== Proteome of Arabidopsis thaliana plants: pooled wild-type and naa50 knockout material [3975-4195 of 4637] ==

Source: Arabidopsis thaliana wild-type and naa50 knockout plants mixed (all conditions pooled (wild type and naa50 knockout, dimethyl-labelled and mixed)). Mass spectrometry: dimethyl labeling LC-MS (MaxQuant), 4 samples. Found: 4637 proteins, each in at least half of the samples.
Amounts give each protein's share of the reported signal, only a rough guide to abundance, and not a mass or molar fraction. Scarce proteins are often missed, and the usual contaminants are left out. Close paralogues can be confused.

At3g08960 – ARM repeat superfamily protein; 3.4 ppm
COG2 – Conserved oligomeric Golgi complex subunit 2; 3.4 ppm
BGLU40 – Beta-glucosidase 40; 3.4 ppm
At4g37560 – Acetamidase/Formamidase family protein; 3.4 ppm
SGT1A – Protein SGT1 homolog A; 3.4 ppm
MPK18/MPK20/MPK8 – Mitogen-activated protein kinase 18; 3.4 ppm
At2g45300 – 3-phosphoshikimate 1-carboxyvinyltransferase, chloroplastic; 3.4 ppm
At5g11580 – Regulator of chromosome condensation (RCC1) family protein; 3.4 ppm
At4g30620 – Nucleoid-associated protein At4g30620, chloroplastic; 3.4 ppm
RH14/RH46 – DEAD-box ATP-dependent RNA helicase 14; 3.4 ppm
At3g07010 – Probable pectate lyase 8; 3.4 ppm
AT1G25211.1; 3.4 ppm
PNSB3 – Photosynthetic NDH subunit of subcomplex B 3, chloroplastic; 3.4 ppm
AT4G10050 – protein phosphatase methylesterase; 3.3 ppm
PHT1-2/PHT1-1/PHT1-3 – Probable inorganic phosphate transporter 1-2; 3.3 ppm
TOM20-4 – Mitochondrial import receptor subunit TOM20-4; 3.3 ppm
At2g02400 – NAD(P)-binding Rossmann-fold superfamily protein; 3.3 ppm
PYM – Partner of Y14 and mago; 3.3 ppm
CER26 – Protein ECERIFERUM 26; 3.3 ppm
DMR6 – Protein DOWNY MILDEW RESISTANCE 6; 3.3 ppm
NADP-ME1 – NADP-dependent malic enzyme 1; 3.3 ppm
PIP2-4 – Probable aquaporin PIP2-4; 3.3 ppm
At3g58660 – (thale cress) hypothetical protein; 3.3 ppm
At1g06840 – Probable LRR receptor-like serine/threonine-protein kinase At1g06840; 3.3 ppm
TPR1 – Topless-related protein 1; 3.3 ppm
UGE2 – UDP-glucose 4-epimerase 2; 3.3 ppm
CDS1 – Phosphatidate cytidylyltransferase 1; 3.3 ppm
AT3G52050 – organellar exonuclease 1; 3.3 ppm
MS3 – 5-methyltetrahydropteroyltriglutamate--homocysteine methyltransferase 3, chloroplastic; 3.3 ppm
CYP71B15 – Bifunctional dihydrocamalexate synthase/camalexin synthase; 3.2 ppm
At3g28460 – Methyltransferase; 3.2 ppm
At2g39420 – Putative phospholipase; 3.2 ppm
LFR – Armadillo repeat-containing protein LFR; 3.2 ppm
At4g27640 – AT4G27640 protein; 3.2 ppm
UPL1 – E3 ubiquitin-protein ligase UPL1; 3.2 ppm
At4g26160 – Thioredoxin-like 2-1, chloroplastic; 3.2 ppm
At1g14820 – AT1G14820 protein; 3.2 ppm
APUM6 – Pumilio homolog 6, chloroplastic; 3.2 ppm
NRPB7 – DNA-directed RNA polymerase II subunit 7; 3.2 ppm
At5g25040 – Probable folate-biopterin transporter 5; 3.2 ppm
At3g19740 – P-loop containing nucleoside triphosphate hydrolases superfamily protein; 3.2 ppm
At1g31410 – ENLARGED FIL EXPRESSION DOMAIN 2; 3.2 ppm
At2g40730 – cytoplasmic tRNA export protein; 3.2 ppm
PAE5 – Pectin acetylesterase 5; 3.2 ppm
At1g09520 – (thale cress) hypothetical protein; 3.2 ppm
At1g74640 – Alpha/beta-Hydrolases superfamily protein; 3.2 ppm
AIG2LC – AIG2-like protein C; 3.1 ppm
At2g32850 – non-specific serine/threonine protein kinase; 3.1 ppm
APY5 – Probable apyrase 5; 3.1 ppm
At1g77550 – At1g77550; 3.1 ppm
At4g34480 – Glucan endo-1,3-beta-glucosidase 7; 3.1 ppm
At1g49975 – AT1G49975 protein; 3.1 ppm
At4g36700 – Vicilin-like seed storage protein At4g36700; 3.1 ppm
At5g10050 – 3-oxoacyl-[acyl-carrier-protein] reductase; 3.1 ppm
At3g61080 – Protein-ribulosamine 3-kinase, chloroplastic; 3.1 ppm
AT5G46890.1; 3.1 ppm
ILL2 – IAA-amino acid hydrolase ILR1-like 2; 3.1 ppm
UGT71C2 – UDP-glycosyltransferase 71C2; 3.1 ppm
ADT1 – Arogenate dehydratase/prephenate dehydratase 1, chloroplastic; 3.1 ppm
AIG2A – Protein AIG2 A; 3.1 ppm
PME1 – Pectinesterase 1; 3.1 ppm
POT13/POT7 – Potassium transporter 13; 3.1 ppm
PRFB1 – Peptide chain release factor PrfB1, chloroplastic; 3.1 ppm
LDOX – Leucoanthocyanidin dioxygenase; 3.1 ppm
RICE2 – Protein RISC-INTERACTING CLEARING 3'-5' EXORIBONUCLEASE 2; 3.1 ppm
At5g11240 – Nuclear Glucose-responsive WD40 protein1; 3.1 ppm
At1g75460 – ATP-dependent protease La (LON) domain protein; 3.1 ppm
FAD2 – Delta(12)-fatty-acid desaturase; 3 ppm
At1g62630 – Probable disease resistance protein At1g62630; 3 ppm
At3g55600 – At3g55600; 3 ppm
RER2 – Protein RETICULATA-RELATED 2, chloroplastic; 3 ppm
At5g15640 – Mitochondrial substrate carrier family protein; 3 ppm
RBCX2 – Chaperonin-like RbcX protein 2, chloroplastic; 3 ppm
GLO3 – Peroxisomal (S)-2-hydroxyacid oxidase GLO3; 3 ppm
At1g04780 – (thale cress) hypothetical protein; 3 ppm
BHP – Serine/threonine-protein kinase 12; 3 ppm
LACS7 – Long chain acyl-CoA synthetase 7, peroxisomal; 3 ppm
GSTF4 – Glutathione S-transferase F4; 3 ppm
CRK9 – Putative cysteine-rich receptor-like protein kinase 9; 3 ppm
At5g57700 – Sialidase domain-containing protein; 3 ppm
HSP90-4 – Heat shock protein 90-4; 3 ppm
At3g04490 – Exportin-4; 3 ppm
At3g52470 – (thale cress) hypothetical protein; 3 ppm
RNR1 – Ribonuclease II, chloroplastic/mitochondrial; 3 ppm
PLDALPHA2 – Phospholipase D alpha 2; 3 ppm
At1g02360 – Glycoside hydrolase family 19 catalytic domain-containing protein; 3 ppm
At4g22410 – Uncharacterized protein AT4g22410; 3 ppm
DCP2 – mRNA-decapping enzyme subunit 2; 3 ppm
At5g16730 – WEB family protein At5g16730, chloroplastic; 2.9 ppm
HMA1 – Probable cadmium/zinc-transporting ATPase HMA1, chloroplastic; 2.9 ppm
At4g32130 – ER membrane protein complex subunit 7 homolog; 2.9 ppm
At2g14835 – Expressed protein; 2.9 ppm
PER47 – Peroxidase 47; 2.9 ppm
At5g14720 – Uncharacterized protein At5g14720; 2.9 ppm
At3g21400 – Dynein beta chain, ciliary protein; 2.9 ppm
DER1 – Derlin-1; 2.9 ppm
VCR – Varicose-related protein; 2.9 ppm
At3g02710 – ARM repeat superfamily protein; 2.9 ppm
At4g08280 – Glutaredoxin-like protein; 2.9 ppm
TCP22 – Transcription factor TCP22; 2.9 ppm
KIN13B – Kinesin-like protein KIN-13B; 2.9 ppm
At2g23820 – 5'-deoxynucleotidase; 2.9 ppm
NDA2 – Internal alternative NAD(P)H-ubiquinone oxidoreductase A2, mitochondrial; 2.9 ppm
At5g16450 – Putative 4-hydroxy-4-methyl-2-oxoglutarate aldolase 2; 2.9 ppm
CKA2 – Casein kinase II subunit alpha-2; 2.9 ppm
LCKB2 – Sphingoid long-chain bases kinase 2, mitochondrial; 2.8 ppm
GAUT1 – Polygalacturonate 4-alpha-galacturonosyltransferase; 2.8 ppm
At2g44525 – NADH dehydrogenase [ubiquinone] 1 alpha subcomplex assembly factor 3; 2.8 ppm
XTH32 – Probable xyloglucan endotransglucosylase/hydrolase protein 32; 2.8 ppm
ndhT – NAD(P)H-quinone oxidoreductase subunit T, chloroplastic; 2.8 ppm
At4g30490 – AFG1-like ATPase family protein; 2.8 ppm
BGLU25 – Probable inactive beta-glucosidase 25; 2.8 ppm
At4g37190 – Protein misato homolog 1; 2.8 ppm
At5g43745 – Putative ion channel POLLUX-like 2; 2.8 ppm
HCF107 – Protein high chlorophyll fluorescent 107; 2.8 ppm
At1g80480 – plastid transcriptionally active 17; 2.8 ppm
HOS1 – E3 ubiquitin-protein ligase HOS1; 2.8 ppm
COG8 – Conserved oligomeric Golgi complex subunit 8; 2.8 ppm
RPA2B – Replication protein A 32 kDa subunit B; 2.8 ppm
LACS3 – Long chain acyl-CoA synthetase 3; 2.8 ppm
XPO1B – Protein EXPORTIN 1B; 2.8 ppm
CSU2 – Protein COP1 SUPPRESSOR 2; 2.8 ppm
CB5LP – Cytochrome B5-like protein; 2.8 ppm
At5g14430 – Probable methyltransferase PMT9; 2.8 ppm
VPS41 – Vacuolar protein sorting-associated protein 41 homolog; 2.8 ppm
TON2 – Probable serine/threonine-protein phosphatase 2A regulatory subunit B'' subunit TON2; 2.8 ppm
JAC1 – J domain-containing protein required for chloroplast accumulation response 1; 2.8 ppm
PAP11 – Probable plastid-lipid-associated protein 11, chloroplastic; 2.8 ppm
At5g63180 – Probable pectate lyase 22; 2.7 ppm
OMR1 – Threonine dehydratase biosynthetic, chloroplastic; 2.7 ppm
At5g67150 – HXXXD-type acyl-transferase family protein; 2.7 ppm
PPR336/At1g11630 – Small ribosomal subunit protein mS86 (rPPR1); 2.7 ppm
SBTI1.1 – Subtilisin-like protease SBT1.1; 2.7 ppm
AK2 – Aspartokinase 2, chloroplastic; 2.7 ppm
At1g25420 – Uncharacterized protein At1g25420; 2.7 ppm
At1g50920 – Nucleolar GTP-binding protein 1; 2.7 ppm
At1g16210 – Coiled-coil domain-containing protein; 2.7 ppm
At3g22980 – Elongation factor-like 1; 2.7 ppm
MAPDA – N6-mAMP deaminase; 2.7 ppm
At5g02590 – Tetratricopeptide repeat (TPR)-like superfamily protein; 2.7 ppm
CDKC-1/CDKC-2 – Cyclin-dependent kinase C-1; 2.6 ppm
At4g37300 – maternal effect embryo arrest 59; 2.6 ppm
SDR/At2g29370 – Tropinone reductase homolog At2g29360; 2.6 ppm
PNM1 – Small ribosomal subunit protein mL104 (rPPR9); 2.6 ppm
CYP71B5 – Cytochrome P450 71B5; 2.6 ppm
At3g60415 – Phosphoglycerate mutase family protein; 2.6 ppm
At5g01800 – Pulmonary surfactant-associated protein B; 2.6 ppm
At4g24290 – MACPF domain-containing protein At4g24290; 2.6 ppm
SYD – Chromatin structure-remodeling complex protein SYD; 2.6 ppm
NRPB3 – DNA-directed RNA polymerases II, IV and V subunit 3; 2.6 ppm
PIN7 – Auxin efflux carrier component 7; 2.6 ppm
SCPL11 – Serine carboxypeptidase-like 11; 2.6 ppm
AT3G12670.1 – embryo defective 2742; 2.6 ppm
CYP65 – Peptidyl-prolyl cis-trans isomerase CYP65; 2.6 ppm
At5g42720 – Beta-1,3-glucanase-like protein; 2.6 ppm
DGK5 – Diacylglycerol kinase 5; 2.6 ppm
TNO1 – Trans-Golgi network-localized SYP41-interacting protein 1; 2.6 ppm
At3g15260 – Probable protein phosphatase 2C 39; 2.6 ppm
At1g71240 – Chromosome-partitioning protein, putative (DUF639); 2.6 ppm
BGLU15 – Beta-glucosidase 15; 2.6 ppm
M3KE1 – MAP3K epsilon protein kinase 1; 2.6 ppm
AAE1 – Butanoate--CoA ligase AAE1; 2.6 ppm
LPA2 – Protein LPA2; 2.5 ppm
THO5B – THO complex subunit 5B; 2.5 ppm
At5g27450 – Mevalonate kinase; 2.5 ppm
CEL1 – Endoglucanase 8; 2.5 ppm
At2g28450 – Zinc finger CCCH domain-containing protein 24; 2.5 ppm
At3g51050 – FG-GAP repeat-containing protein; 2.5 ppm
IWS1 – Protein IWS1 homolog 1; 2.5 ppm
HISN1A – ATP phosphoribosyltransferase 1, chloroplastic; 2.5 ppm
At2g38780 – Cytochrome C oxidase subunit; 2.5 ppm
IDD5 – Protein indeterminate-domain 5, chloroplastic; 2.5 ppm
ARC6 – Protein ACCUMULATION AND REPLICATION OF CHLOROPLASTS 6, chloroplastic; 2.5 ppm
SWEETIE – Protein SWEETIE; 2.5 ppm
SGPP – Haloacid dehalogenase-like hydrolase domain-containing protein Sgpp; 2.5 ppm
GPAT8 – Probable glycerol-3-phosphate acyltransferase 8; 2.5 ppm
At5g65250 – Transmembrane protein; 2.5 ppm
MPK12 – Mitogen-activated protein kinase 12; 2.5 ppm
PAF2 – Proteasome subunit alpha type-1-B; 2.5 ppm
HST1 – Protein HASTY 1; 2.5 ppm
UGD4 – UDP-glucose 6-dehydrogenase 4; 2.5 ppm
UPS2 – Ureide permease 2; 2.5 ppm
P4H10 – Probable prolyl 4-hydroxylase 10; 2.5 ppm
TENA_E – Bifunctional TENA-E protein; 2.5 ppm
EULS3 – Ricin B-like lectin EULS3; 2.5 ppm
SR34 – Serine/arginine-rich-splicing factor SR34; 2.4 ppm
At5g39080 – Uncharacterized protein; 2.4 ppm
SBT4.1 – Subtilisin-like protease SBT4.1; 2.4 ppm
At1g16870 – Small ribosomal subunit protein mS29; 2.4 ppm
PRS5 – Ribose-phosphate pyrophosphokinase 5, chloroplastic; 2.4 ppm
At3g20650 – mRNA cap guanine-N(7) methyltransferase 1; 2.4 ppm
At4g28360 – Large ribosomal subunit protein uL22c; 2.4 ppm
NUP133 – Nuclear pore complex protein NUP133; 2.4 ppm
LPE1 – Protein LOW PHOTOSYNTHETIC EFFICIENCY 1, chloroplastic; 2.4 ppm
TPR4 – Topless-related protein 4; 2.4 ppm
At5g27970 – ARM repeat superfamily protein; 2.4 ppm
At1g53645 – Uncharacterized protein At1g53645; 2.4 ppm
MLO1 – MLO-like protein 1; 2.4 ppm
ABCI20 – ABC transporter I family member 20; 2.4 ppm
At1g59710 – Actin cross-linking protein (DUF569); 2.4 ppm
At1g36050 – Uncharacterized protein At1g36050; 2.4 ppm
F3H – Naringenin,2-oxoglutarate 3-dioxygenase; 2.4 ppm
MMS19 – MMS19 nucleotide excision repair protein homolog; 2.4 ppm
MES10 – Methylesterase 10; 2.4 ppm
At1g28660/At1g28670 – GDSL esterase/lipase At1g28660; 2.4 ppm
PES – Pescadillo homolog; 2.4 ppm
RBOHD – Respiratory burst oxidase homolog protein D; 2.4 ppm
At3g19900 – AT3G19900 protein; 2.3 ppm
ABCG12 – ABC transporter G family member 12; 2.3 ppm
GMII – Alpha-mannosidase 2; 2.3 ppm
FPGS2 – Folylpolyglutamate synthase; 2.3 ppm
XRN4 – 5'-3' exoribonuclease 4; 2.3 ppm
PUB41/PUB39 – U-box domain-containing protein 41; 2.3 ppm
HISN3 – 1-(5-phosphoribosyl)-5-[(5-phosphoribosylamino)methylideneamino] imidazole-4-carboxamide isomerase HISN3, chloroplastic; 2.3 ppm
ABCB6/ABCB20 – ABC transporter B family member 6; 2.3 ppm
At4g38420 – SKU5 similar 9; 2.3 ppm
At2g20440 – Ypt/Rab-GAP domain of gyp1p superfamily protein; 2.3 ppm
At4g38890 – tRNA-dihydrouridine(47) synthase [NAD(P)(+)]-like; 2.3 ppm
AT1G29050.1 – TRICHOME BIREFRINGENCE-LIKE 38; 2.3 ppm
At1g25520 – GDT1-like protein 4; 2.3 ppm
WIN2 – Probable protein phosphatase 2C 59; 2.3 ppm